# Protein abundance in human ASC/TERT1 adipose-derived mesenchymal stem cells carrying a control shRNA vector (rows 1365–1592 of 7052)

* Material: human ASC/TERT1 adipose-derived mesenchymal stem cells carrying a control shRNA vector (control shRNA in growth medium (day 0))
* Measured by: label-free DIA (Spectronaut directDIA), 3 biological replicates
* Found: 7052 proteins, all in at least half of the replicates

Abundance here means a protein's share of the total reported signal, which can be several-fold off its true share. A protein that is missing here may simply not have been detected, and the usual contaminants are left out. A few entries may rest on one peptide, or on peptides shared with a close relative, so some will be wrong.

gene_name	name	share (ppm)	detected_in
BAG3	BAG family molecular chaperone regulator 3	83	3/3
KANK2	KN motif and ankyrin repeat domain-containing protein 2	83	3/3
FAM98B	Protein FAM98B	83	3/3
VPS4B	Vacuolar protein sorting-associated protein 4B	83	3/3
PTK2	Focal adhesion kinase 1	83	3/3
UBR4	E3 ubiquitin-protein ligase UBR4	83	3/3
SH3GLB1	Endophilin-B1	83	3/3
PPIH	Peptidyl-prolyl cis-trans isomerase H	82	3/3
COMT	Catechol O-methyltransferase	82	3/3
DDX23	Probable ATP-dependent RNA helicase DDX23	82	3/3
SCAMP3	Secretory carrier-associated membrane protein 3	82	3/3
ESYT1	Extended synaptotagmin-1	82	3/3
PTPA	Serine/threonine-protein phosphatase 2A activator	82	3/3
CBX5	Chromobox protein homolog 5	82	3/3
MYO1D	Unconventional myosin-Id	82	3/3
RASA1	Ras GTPase-activating protein 1	82	3/3
CTNNB1	Catenin beta-1	82	3/3
ECI1	Enoyl-CoA delta isomerase 1, mitochondrial	82	3/3
AAMDC	Mth938 domain-containing protein	81	3/3
PGRMC2	Membrane-associated progesterone receptor component 2	81	3/3
ATXN10	Ataxin-10	81	3/3
MYG1	MYG1 exonuclease	81	3/3
CRAT	Carnitine O-acetyltransferase	81	3/3
SRP68	Signal recognition particle subunit SRP68	81	3/3
FUCA1	Tissue alpha-L-fucosidase	81	3/3
SLC3A2	Amino acid transporter heavy chain SLC3A2	81	3/3
DLD	Dihydrolipoyl dehydrogenase, mitochondrial	81	3/3
AP1G1	AP-1 complex subunit gamma-1	81	3/3
RBM12	RNA-binding protein 12	81	3/3
SPTLC1	Serine palmitoyltransferase 1	81	3/3
MVD	Diphosphomevalonate decarboxylase	81	3/3
MCM6	DNA replication licensing factor MCM6	81	3/3
NTPCR	Cancer-related nucleoside-triphosphatase	81	3/3
PSMB8	Proteasome subunit beta type-8	81	3/3
C11orf68	UPF0696 protein C11orf68	81	3/3
EHD1	EH domain-containing protein 1	80	3/3
PRKAA1	5'-AMP-activated protein kinase catalytic subunit alpha-1	80	3/3
HMGCL	Hydroxymethylglutaryl-CoA lyase, mitochondrial	80	3/3
SF3A2	Splicing factor 3A subunit 2	80	3/3
TOM1L2	TOM1-like protein 2	80	3/3
SLC39A14	Metal cation symporter ZIP14	80	3/3
LSM6	U6 snRNA-associated Sm-like protein LSm6	80	3/3
NUDCD2	NudC domain-containing protein 2	79	3/3
VAPA	Vesicle-associated membrane protein-associated protein A	79	3/3
OCC1	Overexpressed in colon carcinoma 1 protein	79	3/3
TOP2B	DNA topoisomerase 2-beta	79	3/3
TOR1AIP1	Torsin-1A-interacting protein 1	79	3/3
BAALC	Brain and acute leukemia cytoplasmic protein	79	3/3
SPCS2	Signal peptidase complex subunit 2	79	3/3
DKC1	H/ACA ribonucleoprotein complex subunit DKC1	79	3/3
NRCAM	Neuronal cell adhesion molecule	79	3/3
PTPN11	Tyrosine-protein phosphatase non-receptor type 11	79	3/3
RBBP7	Histone-binding protein RBBP7	79	3/3
TRMT112	Multifunctional methyltransferase subunit TRM112-like protein	78	3/3
ACOT1	Acyl-coenzyme A thioesterase 1	78	3/3
WDR77	Methylosome protein WDR77	78	3/3
MCM5	DNA replication licensing factor MCM5	78	3/3
HCFC1	Host cell factor 1	78	3/3
ARL2	ADP-ribosylation factor-like protein 2	78	3/3
QARS1	Glutamine--tRNA ligase	78	3/3
NDUFAF2	NADH dehydrogenase [ubiquinone] 1 alpha subcomplex assembly factor 2	78	3/3
GTF2I	General transcription factor II-I	78	3/3
LAMB1	Laminin subunit beta-1	78	3/3
RHOA	Transforming protein RhoA	78	3/3
COL11A2	Collagen alpha-2(XI) chain	78	2/3
DNAJB4	DnaJ homolog subfamily B member 4	78	3/3
UBAP2L	Ubiquitin-associated protein 2-like	77	3/3
RALB	Ras-related protein Ral-B	77	3/3
CHMP2A	Charged multivesicular body protein 2a	77	3/3
LETM1	Mitochondrial proton/calcium exchanger protein	77	3/3
FMR1	Fragile X messenger ribonucleoprotein 1	77	3/3
TMED7	Transmembrane emp24 domain-containing protein 7	77	3/3
LNPEP	Leucyl-cystinyl aminopeptidase	77	3/3
SPCS3	Signal peptidase complex subunit 3	77	3/3
PRPF31	U4/U6 small nuclear ribonucleoprotein Prp31	76	3/3
FAM3C	Protein FAM3C	76	3/3
PHF5A	PHD finger-like domain-containing protein 5A	76	3/3
FGF2	Fibroblast growth factor 2	76	3/3
SF1	Splicing factor 1	76	3/3
RIC8A	Chaperone Ric-8A	76	3/3
SPG21	Maspardin	76	3/3
MLEC	Malectin	76	3/3
NPTN	Neuroplastin	76	3/3
PRPF6	Pre-mRNA-processing factor 6	76	3/3
PCOLCE	Procollagen C-endopeptidase enhancer 1	76	3/3
IPO4	Importin-4	76	3/3
PMPCB	Mitochondrial-processing peptidase subunit beta	76	3/3
AKR7A2	Aflatoxin B1 aldehyde reductase member 2	75	3/3
P3H4	Endoplasmic reticulum protein SC65	75	3/3
SEC16A	Protein transport protein Sec16A	75	3/3
ARHGEF1	Rho guanine nucleotide exchange factor 1	75	3/3
GABARAPL1	Gamma-aminobutyric acid receptor-associated protein-like 1	75	3/3
CTSC	Dipeptidyl peptidase 1	75	3/3
XPO7	Exportin-7	75	3/3
PNN	Pinin	75	3/3
IDI1	Isopentenyl-diphosphate Delta-isomerase 1	75	3/3
PXN	Paxillin	75	3/3
SF3A1	Splicing factor 3A subunit 1	75	3/3
SNRNP40	U5 small nuclear ribonucleoprotein 40 kDa protein	75	3/3
KTN1	Kinectin	75	3/3
NDUFS8	NADH dehydrogenase [ubiquinone] iron-sulfur protein 8, mitochondrial	75	3/3
ARHGAP17	Rho GTPase-activating protein 17	75	3/3
RAB5C	Ras-related protein Rab-5C	74	3/3
NAA50	N-alpha-acetyltransferase 50	74	3/3
CYB5B	Cytochrome b5 type B	74	3/3
ACOT2	Acyl-coenzyme A thioesterase 2, mitochondrial	74	3/3
CD99	CD99 antigen	74	3/3
L3HYPDH	Trans-3-hydroxy-L-proline dehydratase	74	3/3
LARP1	La-related protein 1	74	3/3
ATXN2L	Ataxin-2-like protein	74	3/3
GNAS	Guanine nucleotide-binding protein G(s) subunit alpha isoforms short	74	3/3
FNDC3A	Fibronectin type-III domain-containing protein 3A	74	3/3
ACAT2	Acetyl-CoA acetyltransferase, cytosolic	74	3/3
CSDE1	Cold shock domain-containing protein E1	73	3/3
KPNA3	Importin subunit alpha-4	73	3/3
TIPRL	TIP41-like protein	73	3/3
CMAS	N-acylneuraminate cytidylyltransferase	73	3/3
IL21	Interleukin-21	73	3/3
MAP1LC3B2/MAP1LC3B	Microtubule-associated protein 1 light chain 3 beta 2	73	3/3
RUFY1	RUN and FYVE domain-containing protein 1	73	3/3
LAMTOR1	Ragulator complex protein LAMTOR1	73	3/3
ENY2	Transcription and mRNA export factor ENY2	73	3/3
CNOT1	CCR4-NOT transcription complex subunit 1	73	3/3
ARL6IP5	PRA1 family protein 3	73	3/3
SNRPF	Small nuclear ribonucleoprotein F	73	3/3
NAE1	NEDD8-activating enzyme E1 regulatory subunit	73	3/3
DRG1	Developmentally-regulated GTP-binding protein 1	73	3/3
LUZP1	Leucine zipper protein 1	73	3/3
ABRACL	Costars family protein ABRACL	73	3/3
EPS8	Epidermal growth factor receptor kinase substrate 8	73	3/3
AIFM1	Apoptosis-inducing factor 1, mitochondrial	72	3/3
PSMB9	Proteasome subunit beta type-9	72	3/3
PAIP1	Polyadenylate-binding protein-interacting protein 1	72	3/3
PICALM	Phosphatidylinositol-binding clathrin assembly protein	72	3/3
FHL1	Four and a half LIM domains protein 1	72	3/3
SEC62	Translocation protein SEC62	72	3/3
RABL6	Rab-like protein 6	72	3/3
ZC3HAV1	Zinc finger CCCH-type antiviral protein 1	72	3/3
NFIX	Nuclear factor 1 X-type	72	3/3
MRTO4	mRNA turnover protein 4 homolog	72	3/3
TAPBP	Tapasin	72	3/3
NUP205	Nuclear pore complex protein Nup205	72	3/3
MXRA7	Matrix-remodeling-associated protein 7	72	3/3
RAB22A	Ras-related protein Rab-22A	72	3/3
PTRHD1	Putative peptidyl-tRNA hydrolase PTRHD1	72	3/3
IPO9	Importin-9	72	3/3
NIT1	Deaminated glutathione amidase	72	3/3
NDUFS3	NADH dehydrogenase [ubiquinone] iron-sulfur protein 3, mitochondrial	72	3/3
OCIAD1	OCIA domain-containing protein 1	71	3/3
RAE1	mRNA export factor RAE1	71	3/3
ABI1	Abl interactor 1	71	3/3
LRRFIP1	Leucine-rich repeat flightless-interacting protein 1	71	3/3
MCU	Calcium uniporter protein, mitochondrial	71	3/3
PDCD4	Programmed cell death protein 4	71	3/3
SH3KBP1	SH3 domain-containing kinase-binding protein 1	71	3/3
PRPF40A	Pre-mRNA-processing factor 40 homolog A	71	3/3
ACIN1	Apoptotic chromatin condensation inducer in the nucleus	71	3/3
GYS1	Glycogen [starch] synthase, muscle	71	3/3
GCSH	Glycine cleavage system H protein, mitochondrial	71	3/3
STK24	Serine/threonine-protein kinase 24	71	3/3
ARFGAP2	ADP-ribosylation factor GTPase-activating protein 2	70	3/3
SNAP23	Synaptosomal-associated protein 23	70	3/3
MRPL45	Large ribosomal subunit protein mL45	70	3/3
LPP	Lipoma-preferred partner	70	3/3
IAH1	Isoamyl acetate-hydrolyzing esterase 1 homolog	70	3/3
NOP10	H/ACA ribonucleoprotein complex subunit 3	70	3/3
IFIT3	Interferon-induced protein with tetratricopeptide repeats 3	70	3/3
SLC35B2	Adenosine 3'-phospho 5'-phosphosulfate transporter 1	70	3/3
COL14A1	Collagen alpha-1(XIV) chain	70	3/3
MAGOHB	Protein mago nashi homolog 2	70	3/3
DNAJC10	DnaJ homolog subfamily C member 10	70	3/3
MCM2	DNA replication licensing factor MCM2	70	3/3
PMVK	Phosphomevalonate kinase	70	3/3
NUMB	Protein numb homolog	70	3/3
SDHA	Succinate dehydrogenase [ubiquinone] flavoprotein subunit, mitochondrial	70	3/3
LYPLAL1	Lysophospholipase-like protein 1	70	3/3
VPS37A	Vacuolar protein sorting-associated protein 37A	70	3/3
POLR2B	DNA-directed RNA polymerase II subunit RPB2	69	3/3
GOLPH3	Golgi phosphoprotein 3	69	3/3
VPS29	Vacuolar protein sorting-associated protein 29	69	3/3
BDH2	Dehydrogenase/reductase SDR family member 6	69	3/3
NDUFS6	NADH dehydrogenase [ubiquinone] iron-sulfur protein 6, mitochondrial	69	3/3
NCKAP1L	Nck-associated protein 1-like	69	2/3
MDP1	Magnesium-dependent phosphatase 1	69	3/3
MT-ATP6	ATP synthase F(0) complex subunit a	69	3/3
TIAL1	Nucleolysin TIAR	69	3/3
UBXN1	UBX domain-containing protein 1	69	3/3
ATP6V1E1	V-type proton ATPase subunit E 1	69	3/3
SLC16A3	Monocarboxylate transporter 4	69	3/3
GPHN	Gephyrin	69	3/3
RIN1	Ras and Rab interactor 1	69	3/3
NES	Nestin	69	3/3
LSM7	U6 snRNA-associated Sm-like protein LSm7	69	3/3
THOP1	Thimet oligopeptidase	69	3/3
IFIT1	Antiviral innate immune response effector IFIT1	69	3/3
DHRS4	Dehydrogenase/reductase SDR family member 4	68	3/3
ACSL4	Long-chain-fatty-acid--CoA ligase 4	68	3/3
HMOX1	Heme oxygenase 1	68	3/3
USP9X	Ubiquitin carboxyl-terminal hydrolase 9X	68	3/3
ECHS1	Enoyl-CoA hydratase, mitochondrial	68	3/3
ATP2B1	Plasma membrane calcium-transporting ATPase 1	68	3/3
TSPAN3	Tetraspanin-3	68	3/3
BACC1	BPTF-associated chromatin complex component 1	68	3/3
DCTPP1	dCTP pyrophosphatase 1	68	3/3
CTSK	Cathepsin K	68	3/3
RAD50	DNA repair protein RAD50	68	3/3
SP7	Transcription factor Sp7	68	3/3
NOLC1	Nucleolar and coiled-body phosphoprotein 1	68	3/3
LNPK	Endoplasmic reticulum junction formation protein lunapark	68	3/3
NDUFB4	NADH dehydrogenase [ubiquinone] 1 beta subcomplex subunit 4	67	3/3
EPS15L1	Epidermal growth factor receptor substrate 15-like 1	67	3/3
M6PR	Cation-dependent mannose-6-phosphate receptor	67	3/3
BARGIN/SH3BP1	Bargin	67	3/3
PARP4	Protein mono-ADP-ribosyltransferase PARP4	67	3/3
TTLL12	Tubulin--tyrosine ligase-like protein 12	67	3/3
TIMM44	Mitochondrial import inner membrane translocase subunit TIM44	67	3/3
NUP88	Nuclear pore complex protein Nup88	67	3/3
CSNK2B	Casein kinase II subunit beta	67	3/3
GSDME	Gasdermin-E	67	3/3
HSD17B10	3-hydroxyacyl-CoA dehydrogenase type-2	67	3/3
SORBS3	Vinexin	67	3/3
TSPAN31	Tetraspanin-31	67	3/3
UBE2K	Ubiquitin-conjugating enzyme E2 K	67	3/3
MRPL49	Large ribosomal subunit protein mL49	67	3/3
LRRFIP2	Leucine-rich repeat flightless-interacting protein 2	67	3/3
DDR2	Discoidin domain-containing receptor 2	67	3/3
SNRNP70	U1 small nuclear ribonucleoprotein 70 kDa	67	3/3
SNX9	Sorting nexin-9	67	3/3